**Trypanosoma cruzi C4B63_19g195 Nuclear pore complex protein 158**

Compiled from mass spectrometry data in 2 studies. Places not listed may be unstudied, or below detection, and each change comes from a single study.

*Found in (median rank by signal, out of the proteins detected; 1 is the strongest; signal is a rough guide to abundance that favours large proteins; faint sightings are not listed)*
• cultured cells (Trypanosoma cruzi with Rattus norvegicus)  rank 590 of 3100 (1 study)
• cultured cells  rank 670 of 3200 (1 study)
• trypomastigotes  rank 1400 of 2300 (1 study)

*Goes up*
• metacyclic trypomastigotes vs epimastigotes [Trypanosoma cruzi Sylvio X10 metacyclic trypomastigotes purified from culture vs Trypanosoma cruzi Sylvio X10 epimastigotes from axenic culture]: 1.3-fold (n=4)

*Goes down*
• cell-derived trypomastigotes vs epimastigotes [Trypanosoma cruzi Sylvio X10 cell culture-derived trypomastigotes from infected H9-C2 cardiomyocyte cultures vs Trypanosoma cruzi Sylvio X10 epimastigotes from axenic culture]: 1.4-fold (n=4)